Title: Gallus gallus Glutaminase (GLS2)

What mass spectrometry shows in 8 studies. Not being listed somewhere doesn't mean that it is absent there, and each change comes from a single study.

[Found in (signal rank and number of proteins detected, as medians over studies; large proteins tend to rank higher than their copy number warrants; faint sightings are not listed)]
  breast muscle — rank 370 of 1300 (1 study)
  DT40 cells — rank 690 of 4100 (1 study)
  brain — rank 1300 of 6300 (1 study)
  bursa of Fabricius (Gallus gallus with Reticuloendotheliosis virus) — rank 1300 of 5600 (1 study)
  liver — rank 2300 of 5300 (1 study)
  chondrogenic micromass culture — rank 2500 of 5900 (1 study)
  midbrain — rank 2800 of 5800 (1 study)

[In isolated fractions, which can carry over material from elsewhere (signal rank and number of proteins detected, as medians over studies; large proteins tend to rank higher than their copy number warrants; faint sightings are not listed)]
  pectoralis major muscle, sarcoplasmic reticulum — rank 280 of 1700 (1 study)

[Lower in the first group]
  day 6 vs day 1 of chondrogenic culture, in chondrogenic micromass cultures from chicken embryonic limb bud chondroprogenitor cells: 1.6-fold (n=3)